**Rattus norvegicus Cyp2d4, Cytochrome P450 2D4**

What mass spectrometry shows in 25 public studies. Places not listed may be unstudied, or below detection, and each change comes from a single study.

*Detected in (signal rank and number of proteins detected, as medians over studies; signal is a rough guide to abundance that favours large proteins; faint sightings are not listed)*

- liver [rank 1600 of 3500 (10 studies, middle half 990 to 2000)]
- spinal cord [rank 2500 of 6600 (3 studies, 2000 to 4200)]
- heart [rank 2400 of 5600 (2 studies, 280 to 4500)]
- lateral septum [rank 2400 of 3800 (1 study)]
- trigeminal ganglion [rank 2800 of 4800 (1 study)]
- brain [rank 3600 of 6100 (2 studies, 2700 to 4500)]
- cerebellum molecular layer [rank 3500 of 5100 (1 study)]
- hippocampus [rank 4600 of 8500 (2 studies, 4300 to 4800)]
- glomerulus [rank 4200 of 6200 (1 study)]

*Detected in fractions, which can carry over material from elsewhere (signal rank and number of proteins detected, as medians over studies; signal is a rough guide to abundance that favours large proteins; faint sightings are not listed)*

- liver, microsomes [rank 15 of 5400 (1 study)]
- L6 myoblasts, membranes [rank 1500 of 6200 (1 study)]

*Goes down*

- 1 day of differentiation vs undifferentiated myoblasts [membrane-enriched fraction of rat L6 myoblast cell line differentiated into myotubes]: 1.3-fold (n=3)
- 3 days of differentiation vs undifferentiated myoblasts [membrane-enriched fraction of rat L6 myoblast cell line differentiated into myotubes]: 2.1-fold (n=3)
- 7-day myotubes vs undifferentiated myoblasts [membrane-enriched fraction of rat L6 myoblast cell line differentiated into myotubes]: 3.5-fold (n=3)
- pregnancy (day 18 of gestation) vs non-pregnant [liver of adult female Wistar rats]: 2.1-fold (n=7)